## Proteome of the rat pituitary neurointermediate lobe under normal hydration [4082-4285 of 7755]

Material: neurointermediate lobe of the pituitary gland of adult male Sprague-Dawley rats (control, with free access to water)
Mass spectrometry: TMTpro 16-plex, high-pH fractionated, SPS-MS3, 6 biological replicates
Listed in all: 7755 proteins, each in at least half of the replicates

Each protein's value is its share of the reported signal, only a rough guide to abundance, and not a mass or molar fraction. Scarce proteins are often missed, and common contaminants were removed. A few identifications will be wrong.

| Symbol | Accession | Protein | Amount (ppm) |
| --- | --- | --- | --- |
| Mrps35 | D4A9Z6 | Mitochondrial ribosomal protein S35 | 58 |
| Get4 | F1LXF5 | Guided entry of tail-anchored proteins factor 4 | 58 |
| Golph3 | Q569C9 | Golgi phosphoprotein 3 | 58 |
| Slc12a9 | Q66HR0 | Solute carrier family 12 member 9 | 58 |
| Penk | P04094 | Proenkephalin-A | 58 |
| Map3k4 | D3ZGU6 | Mitogen activated protein kinase kinase kinase 4 (Predicted) | 58 |
| Kras | A0JN17 | V-Ki-ras2 Kirsten rat sarcoma viral oncogene homolog | 58 |
| Coq8a | Q5BJQ0 | Atypical kinase COQ8A, mitochondrial | 58 |
| Med14 | D4A020 | Mediator of RNA polymerase II transcription subunit 14 | 58 |
| Galm | Q66HG4 | Galactose mutarotase | 58 |
| Ric8b | Q80ZG0 | Chaperone Ric-8B | 58 |
| Nudt16l1 | Q3B8R8 | Nudt16l1 protein | 58 |
| Ube2v2 | A0A0G2JU07 | Ubiquitin-conjugating enzyme E2 variant 2 | 58 |
| Lhb | A0A0A0MY50 | Luteinizing hormone beta subunit | 58 |
| Kdsr | D3Z9P1 | 3-ketodihydrosphingosine reductase | 58 |
| Rraga | Q63486 | Ras-related GTP-binding protein A | 58 |
| Aldh16a1 | Q3T1L0 | Aldehyde dehydrogenase family 16 member A1 | 58 |
| Lgalsl | B4F7A3 | Galectin | 58 |
| Ctbp1 | Q6AZ26 | C-terminal binding protein 1 | 58 |
| Ccnk | A1L1L5 | Ccnk protein | 58 |
| Ppp2r5b | Q80W83 | Serine/threonine-protein phosphatase 2A 56 kDa regulatory subunit beta isoform | 58 |
| Aldh1a2 | Q63639 | Retinal dehydrogenase 2 | 58 |
| Hmga1 | Q8K585 | High mobility group protein HMG-I/HMG-Y | 58 |
| Ireb2 | Q62751 | Iron-responsive element-binding protein 2 | 58 |
| Clec16a | A0A0G2KA14 | C-type lectin domain-containing 16A | 58 |
| Pum3 | Q562C7 | Pumilio homolog 3 | 58 |
| Nhlrc3 | D4A2F6 | NHL repeat-containing 3 | 58 |
| Nup85 | Q4QQS8 | Nuclear pore complex protein Nup85 | 58 |
| Fcho2 | D3ZYR1 | F-BAR domain only protein 2 | 58 |
| Sco1 | G3V985 | Similar to SCO cytochrome oxidase deficient homolog 1 (Yeast) (Predicted) | 58 |
| Plp1 | P60203 | Myelin proteolipid protein | 58 |
| Casp6 | Q6AZ23 | Caspase 6, isoform CRA_a | 58 |
| Gtf2e2 | D3ZCP9 | Transcription initiation factor IIE subunit beta | 58 |
| Ttl | Q9QXJ0 | Tubulin--tyrosine ligase | 58 |
| Trpm3 | F1LN45 | Transient receptor potential cation channel, subfamily M, member 3 | 58 |
| Scara3 | D3ZPA7 | Scavenger receptor class A, member 3 | 58 |
| Commd10 | Q68FS9 | COMM domain containing 10, isoform CRA_a | 58 |
| Lpcat4 | D3ZR52 | Lysophosphatidylcholine acyltransferase 4 | 58 |
| Bub3 | Q4FZS2 | BUB3 mitotic checkpoint protein | 57 |
| Ccdc51 | A0A0G2JXH2 | Mitochondrial potassium channel | 57 |
| Ap1s2 | B2GV08 | AP complex subunit sigma | 57 |
| Smarca4 | Q8K1P7 | SWI/SNF-related matrix-associated actin-dependent regulator of chromatin subfamily A member 4 | 57 |
| Dnmt1 | F1LQT9 | DNA (cytosine-5)-methyltransferase | 57 |
| Celf2 | Z4YNP1 | CUGBP Elav-like family member 2 | 57 |
| Wdr45b | Q2MCP5 | WD repeat domain 45B | 57 |
| Cyb5a | P00173 | Cytochrome b5 | 57 |
| Gpm6a | Q812E9 | Neuronal membrane glycoprotein M6-a | 57 |
| Utp15 | A2RRU3 | U3 small nucleolar RNA-associated protein 15 homolog | 57 |
| Tex264 | Q5XIF0 | Testis expressed gene 264 homolog (Mouse), isoform CRA_a | 57 |
| Selenoo | A0A0G2K1N9 | Selenoprotein O | 57 |
| Chmp2a | B2RZB5 | Charged multivesicular body protein 2A | 57 |
| Atp5mf | D3ZAF6 | ATP synthase F(0) complex subunit f, mitochondrial | 57 |
| Slc25a42 | P0C546 | Mitochondrial coenzyme A transporter SLC25A42 | 57 |
| Snx32 | F1LU14 | Sorting nexin | 57 |
| Eogt | Q5NDL0 | EGF domain-specific O-linked N-acetylglucosamine transferase | 57 |
| Kpna3 | Q56R18 | Importin subunit alpha | 57 |
| Nubp1 | Q5I0L4 | Cytosolic Fe-S cluster assembly factor NUBP1 | 57 |
| Serpind1 | A0A0G2K8K3 | Heparin cofactor 2 | 57 |
| Tsr2 | G3V6B8 | Pre-rRNA-processing protein TSR2 homolog | 57 |
| LOC100363800 | Q6PDV8 | 60S ribosomal protein L22 | 57 |
| Arhgap32 | F1MAK3 | Rho GTPase-activating protein 32 | 57 |
| Rab23 | D3ZRM5 | RAB23, member RAS oncogene family | 57 |
| Ndufaf2 | A0A0G2JZF6 | NADH:ubiquinone oxidoreductase complex assembly factor 2 | 57 |
| Zc3h15 | Q6U6G5 | Zinc finger CCCH domain-containing protein 15 | 57 |
| Nsdhl | Q5PPL3 | Sterol-4-alpha-carboxylate 3-dehydrogenase, decarboxylating | 57 |
| Cd82 | Q6IN14 | Tetraspanin | 57 |
| Syt4 | Q3S2E5 | Synaptotagmin 4 | 57 |
| Tmx4 | G3V912 | Thioredoxin domain containing 13 | 57 |
| Prcp | D4AA31 | Prolylcarboxypeptidase | 57 |
| Garnl3 | A0A0G2JX90 | GTPase-activating Rap/RanGAP domain-like 3 | 57 |
| Timm9 | Q9WV97 | Mitochondrial import inner membrane translocase subunit Tim9 | 57 |
| Cdc26 | Q6YDN7 | Anaphase-promoting complex subunit CDC26 | 57 |
| Strada | F1M341 | STE20-related kinase adapter protein alpha | 57 |
| Snrk | Q63553 | SNF-related serine/threonine-protein kinase | 57 |
| Pdlim2 | Q6AYD6 | PDZ and LIM domain protein 2 | 57 |
| Kin | D3ZRI6 | Kin17 DNA and RNA-binding protein | 56 |
| Lsm6 | D3ZG07 | RCG51654, isoform CRA_a | 56 |
| Emc10 | Q6AYH6 | ER membrane protein complex subunit 10 | 56 |
| Lyrm7 | B4F7A1 | Complex III assembly factor LYRM7 | 56 |
| Rnps1 | Q6AYK1 | RNA-binding protein with serine-rich domain 1 | 56 |
| Hypk | F1M8A5 | Huntingtin-interacting protein K | 56 |
| Ptprm | F1LPJ1 | Protein-tyrosine-phosphatase | 56 |
| Rab33a | D3ZCU8 | RAB33A, member RAS oncogene family | 56 |
| Ppcs | D4A6X7 | Phosphopantothenoylcysteine synthetase | 56 |
| Pon3 | Q68FP2 | Serum paraoxonase/lactonase 3 | 56 |
| Igsf8 | A0A140TAA1 | Immunoglobulin superfamily, member 8 | 56 |
| Megf9 | D4A3L3 | EGF-like-domain, multiple 5 (Predicted) | 56 |
| Ctbs | Q01460 | Di-N-acetylchitobiase | 56 |
| Cnot4 | Q498M7 | CCR4-NOT transcription complex, subunit 4 | 56 |
| Gpld1 | G3V8B1 | Glycosyl-phosphatidylinositol-specific phospholipase D | 56 |
| Nfyc | Q62725 | Nuclear transcription factor Y subunit gamma | 56 |
| Olfml3 | B0BNI5 | Olfactomedin-like protein 3 | 56 |
| Numbl | Q3MUI2 | Numb-like | 56 |
| Nme7 | F1LNL9 | Nucleoside diphosphate kinase 7 | 56 |
| Bdh2 | A0A0A0MXX5 | 3-hydroxybutyrate dehydrogenase type 2 | 56 |
| Syt11 | O08835 | Synaptotagmin-11 | 56 |
| Pank1 | D3ZWD3 | Pantothenate kinase 1 | 56 |
| Uri1 | D4A234 | Similar to NNX3 (Predicted) | 56 |
| Kbtbd11 | D4A5J1 | Kelch repeat and BTB domain-containing 11 | 56 |
| Fam73b | A0A0G2KAE6 | Mitoguardin 2 | 56 |
| Maged1 | Q9ES73 | Melanoma-associated antigen D1 | 56 |
| Exog | D3ZTW9 | Endonuclease G-like 1 (Predicted), isoform CRA_d | 56 |
| LOC501771 | F1M6D0 | Mitochondrial ribosomal protein S6 | 56 |
| Ncs1 | P62168 | Neuronal calcium sensor 1 | 56 |
| LOC100363268 | B5DEL8 | Complex I-15 kDa | 56 |
| Mapk8ip1 | Q9R237 | C-Jun-amino-terminal kinase-interacting protein 1 | 56 |
| Rrp15 | Q5M947 | RRP15-like protein | 56 |
| Prmt3 | A0A0G2JW52 | Protein arginine N-methyltransferase 3 | 56 |
| Necap1 | P69682 | Adaptin ear-binding coat-associated protein 1 | 56 |
| Ankrd17 | A0A0G2JVW3 | Ankyrin repeat domain 17 | 56 |
| Rint1 | D4A4T6 | RAD50 interactor 1 | 56 |
| Ttc19 | D4A6D7 | Tetratricopeptide repeat protein 19, mitochondrial | 56 |
| Mrps30 | D4A833 | Mitochondrial ribosomal protein S30 | 56 |
| Mboat2 | Q3T1J2 | Membrane-bound glycerophospholipid O-acyltransferase 2 | 56 |
| Zfp598 | D3ZR64 | RING-type E3 ubiquitin transferase | 56 |
| Col4a3bp | D4ACN6 | Ceramide transfer protein | 56 |
| Med1 | D3ZRN2 | Mediator of RNA polymerase II transcription subunit 1 | 56 |
| Mbtps1 | Q9WTZ3 | Membrane-bound transcription factor site-1 protease | 56 |
| Aarsd1 | Q5XI97 | Alanyl-tRNA editing protein Aarsd1 | 56 |
| Tbc1d23 | D4AAH9 | TBC1 domain family member 23 | 56 |
| Ccdc112 | D4A095 | Coiled-coil domain-containing 112 | 56 |
| Lonp2 | B2GUU4 | Lon protease homolog 2, peroxisomal | 56 |
| Mecr | A0A140TAE6 | Enoyl-[acyl-carrier-protein] reductase, mitochondrial | 56 |
| Cep97 | D4AC95 | Centrosomal protein 97 | 55 |
| Prorsd1 | B2RZA5 | PrdX deacylase domain-containing protein 1 | 55 |
| Ints6 | A0A0G2K7S2 | Integrator complex subunit 6 | 55 |
| Ptpn1 | P20417 | Tyrosine-protein phosphatase non-receptor type 1 | 55 |
| Focad | F1LU27 | Focadhesin | 55 |
| Dcxr | Q920P0 | L-xylulose reductase | 55 |
| Crabp2 | P51673 | Cellular retinoic acid-binding protein 2 | 55 |
| Fbxo30 | Q5XI67 | F-box only protein 30 | 55 |
| Nudt10 | D3ZYH3 | Nudix hydrolase 11 | 55 |
| Braf | F1M9C3 | B-Raf proto-oncogene, serine/threonine kinase | 55 |
| Mrpl1 | B5DER4 | Mitochondrial ribosomal protein L1 | 55 |
| Selenow | P63301 | Selenoprotein W | 55 |
| Mrpl46 | Q5RK00 | Large ribosomal subunit protein mL46 | 55 |
| Ube2f | Q5U203 | NEDD8-conjugating enzyme UBE2F | 55 |
| RGD1305178 | A0A096MJX5 | Similar to human chromosome 9 open reading frame 78 | 55 |
| C1galt1 | A0A0G2JWQ7 | Glycoprotein-N-acetylgalactosamine 3-beta-galactosyltransferase 1 | 55 |
| Ces1f | Q64573 | Liver carboxylesterase 1F | 55 |
| Ksr2 | M0RBD3 | Kinase suppressor of ras 2 | 55 |
| Fam49a | B0BN65 | Family with sequence similarity 49, member A | 55 |
| Papss2 | A0A0G2K950 | 3'-phosphoadenosine-5'-phosphosulfate synthase | 55 |
| Rfc4 | B4F778 | Replication factor C (Activator 1) 4 (Predicted), isoform CRA_a | 55 |
| Amacr | P70473 | Alpha-methylacyl-CoA racemase | 55 |
| Lyrm1 | B2RYU8 | LYR motif-containing protein 1 | 55 |
| Plekhm3 | D4A959 | Pleckstrin homology domain-containing M3 | 55 |
| Gamt | P10868 | Guanidinoacetate N-methyltransferase | 55 |
| Phf14 | B2GUY7 | Phf14 protein | 55 |
| Ttc30b | A0A0H2UHX9 | Tetratricopeptide repeat protein 30 | 55 |
| Jak1 | G3V9W2 | Tyrosine-protein kinase | 55 |
| Ankle2 | A0A0G2JXE5 | Ankyrin repeat and LEM domain-containing protein 2 | 55 |
| Gca | D3ZYI0 | Grancalcin | 55 |
| Morf4l1 | Q6AYU1 | Mortality factor 4-like protein 1 | 55 |
| Pgam5 | Q562B5 | Serine/threonine-protein phosphatase PGAM5, mitochondrial | 55 |
| Pcif1 | D4A417 | Phosphorylated CTD-interacting factor 1 | 55 |
| Npc1 | G3V7K5 | NPC intracellular cholesterol transporter 1 | 55 |
| Ccdc90a | D3ZEJ2 | Mitochondrial calcium uniporter regulator 1 | 55 |
| Ppp1r2 | P50411 | Protein phosphatase inhibitor 2 | 55 |
| Slc7a8 | Q9WVR6 | Large neutral amino acids transporter small subunit 2 | 55 |
| LOC100911550 | B1H230 | Dual-specificity mitogen-activated protein kinase kinase 3-like | 55 |
| Ifi35 | Q5M849 | Interferon-induced protein 35 | 55 |
| Camkk1 | P97756 | Calcium/calmodulin-dependent protein kinase kinase 1 | 54 |
| Dhx57 | A0A0G2JZH9 | DExH-box helicase 57 | 54 |
| Afmid | M0RC77 | Kynurenine formamidase | 54 |
| Agphd1 | D3ZUX1 | Hydroxylysine kinase | 54 |
| Atp1b2 | P13638 | Sodium/potassium-transporting ATPase subunit beta-2 | 54 |
| Phax | Q63068 | Phosphorylated adapter RNA export protein | 54 |
| Glrx2 | Q6AXW1 | Glutaredoxin-2, mitochondrial | 54 |
| Lyst | Q9Z2X9 | Lysosomal-trafficking regulator | 54 |
| Mtmr12 | Q5FVM6 | Myotubularin-related protein 12 | 54 |
| Rgl3 | A0A0G2K961 | Ral guanine nucleotide dissociation stimulator-like 3 | 54 |
| Ptn | P63090 | Pleiotrophin | 54 |
| Rab11fip1 | A0A0G2JYK2 | Rab11 family-interacting protein 1 | 54 |
| Homer3 | Q9Z2X5 | Homer protein homolog 3 | 54 |
| Elac2 | G3V6F5 | ElaC homolog protein 2 | 54 |
| Cds2 | Q91XU8 | Phosphatidate cytidylyltransferase 2 | 54 |
| Atp6v1g1 | B2GUV5 | V-type proton ATPase subunit G | 54 |
| Unc5d | A0A0R3P9D5 | Netrin receptor UNC5 | 54 |
| Slc24a2 | O54701 | Sodium/potassium/calcium exchanger 2 | 54 |
| MGC95210 | Q4FZS5 | Hypothetical LOC287798 | 54 |
| Usp13 | D3ZDI9 | Ubiquitin carboxyl-terminal hydrolase | 54 |
| Tapt1 | D4A533 | Transmembrane anterior posterior transformation 1 | 54 |
| Ttc39c | Q0VGK2 | Tetratricopeptide repeat protein 39C | 54 |
| Babam1 | Q5XIJ6 | BRISC and BRCA1-A complex member 1 | 54 |
| Slc25a20 | P97521 | Mitochondrial carnitine/acylcarnitine carrier protein | 54 |
| Fam20c | B1WBN7 | FAM20C | 54 |
| Casp8 | Q9JHX4 | Caspase-8 | 54 |
| Rsph9 | A0A0G2KAI9 | Radial spoke head component 9 | 54 |
| Tmf1 | A0A0G2JZ48 | RCG56136, isoform CRA_a | 54 |
| Stau2 | Q68SB1 | Double-stranded RNA-binding protein Staufen homolog 2 | 54 |
| Cpne5 | D3ZGN2 | Copine 5 | 54 |
| Msra | Q923M1 | Mitochondrial peptide methionine sulfoxide reductase | 54 |
| Cd48 | P10252 | CD48 antigen | 54 |
| Slc9a6 | D3ZJ86 | Sodium/hydrogen exchanger 6 | 54 |
| Slc30a1 | Q62720 | Proton-coupled zinc antiporter SLC30A1 | 54 |
| Ube2j1 | D4ABY4 | Ubiquitin-conjugating enzyme E2, J1 | 54 |
| Casp1 | F1LQZ4 | Caspase 1, isoform CRA_b | 54 |
| Sh3pxd2b | D3ZAF9 | SH3 and PX domains 2B | 54 |
| Sri | B0BNJ1 | LOC683667 protein | 54 |
| Psmd10 | Q9Z2X3 | 26S proteasome non-ATPase regulatory subunit 10 | 54 |
| LOC360919 | F7FAY5 | Similar to alpha-fetoprotein | 54 |
| Rab39a | D3ZZP2 | RAB39, member RAS oncogene family (Predicted) | 54 |
| Gnl2 | Q4KLJ3 | Nucleolar GTP-binding protein 2 | 54 |